## RDX – Radixin in Sus scrofa [P26044]

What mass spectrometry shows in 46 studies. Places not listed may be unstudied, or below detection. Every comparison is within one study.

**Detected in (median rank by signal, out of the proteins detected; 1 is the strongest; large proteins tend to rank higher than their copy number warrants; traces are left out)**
pancreatic ductal organoids [rank 45 of 8300 (1 study)]
pituitary gland [rank 51 of 6400 (1 study)]
kidney [rank 52 of 3300 (1 study)]
oocytes [rank 44 of 1700 (1 study)]
stomach pylorus [rank 93 of 3000 (1 study)]
cecum [rank 110 of 3500 (1 study)]
stomach fundus [rank 110 of 2400 (1 study)]
distal colon [rank 130 of 3200 (1 study)]
proximal colon [rank 140 of 3500 (1 study)]
duodenum [rank 160 of 3500 (1 study)]
IPEC-J2 cells (Sus scrofa with Salmonella enterica) [rank 120 of 2100 (1 study)]
IPEC-J2 cells [rank 160 of 2000 (1 study)]
jejunum [rank 220 of 3500 (1 study)]
endometrium [rank 260 of 5100 (1 study)]
anterior pituitary cells [rank 360 of 6400 (1 study)]
ileum [rank 270 of 3300 (1 study)]
lung [rank 390 of 4600 (1 study)]
cerebral cortex [rank 390 of 4600 (1 study)]
caudate nucleus [rank 450 of 5100 (1 study)]
blood plasma [rank 210 of 1000 (1 study)]
left atrium [rank 480 of 5200 (1 study)]
right atrium [rank 480 of 5200 (1 study)]
right ventricle [rank 500 of 5000 (1 study)]
skeletal muscle [rank 210 of 780 (1 study)]
longissimus dorsi muscle [rank 550 of 5100 (1 study)]
left ventricle [rank 560 of 5000 (1 study)]
peripheral blood mononuclear cells [rank 440 of 2800 (1 study)]
muscle satellite cells [rank 440 of 2700 (1 study)]
glomerulus [rank 330 of 1400 (1 study)]
liver [rank 570 of 3700 (2 studies, 500 to 640)]
lung [rank 610 of 4200 (2 studies, 460 to 770)]
fermented sausage (Sus scrofa with Lactococcus lactis) [rank 430 of 1900 (1 study)]
lung lower lobe [rank 560 of 3200 (1 study)]
granulosa cells [rank 680 of 3700 (2 studies, 460 to 900)]
lung upper lobe [rank 610 of 2900 (1 study)]
pancreas [rank 960 of 6500 (2 studies, 550 to 1400)]
vocal fold [rank 490 of 1600 (1 study)]
breast [rank 620 of 2200 (1 study)]
small intestine submucosa [rank 500 of 1300 (1 study)]
liver [rank 550 of 1500 (1 study)]
airway leukocytes [rank 810 of 2400 (1 study)]
biceps femoris muscle [rank 570 of 910 (1 study)]
skeletal muscle [rank 800 of 1800 (4 studies, 490 to 980)]
triceps brachii muscle [rank 600 of 950 (1 study)]
artery [rank 900 of 2100 (1 study)]
heart left ventricle [rank 990 of 2400 (2 studies, 810 to 1200)]
skeletal muscle (upper arm) [rank 940 of 1600 (1 study)]
skeletal muscle (thigh) [rank 980 of 1700 (1 study)]
heart [rank 1100 of 2000 (2 studies, 850 to 1300)]
sperm [rank 1100 of 1700 (1 study)]
adenohypophysis [rank 1700 of 2600 (1 study)]

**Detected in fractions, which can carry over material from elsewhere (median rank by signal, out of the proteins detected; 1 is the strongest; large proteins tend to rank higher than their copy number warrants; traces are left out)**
seminal plasma, extracellular vesicles [rank 70 of 1500 (4 studies, 23 to 92)]
liver, microsomes [rank 140 of 1600 (1 study)]
liver, microsomes [rank 61 of 240 (1 study)]
kidney, cytosol [rank 250 of 1600 (1 study)]
gastric parietal cells, tubulovesicles [rank 450 of 2400 (1 study)]
gastric parietal cells, stimulation-associated vesicles [rank 500 of 2400 (1 study)]
artery, decellularized extracellular matrix [rank 520 of 2400 (1 study)]

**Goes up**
blood plasma of female Yorkshire pigs depleted of abundant proteins, 36 h into the experiment; abdominal sepsis with early APRV vs sham laparotomy: 1.8-fold (n=4)
longissimus dorsi muscle of small-body Lijiang pigs; 6 months vs 0 months old, small-body Lijiang pigs: 1.6-fold (n=3)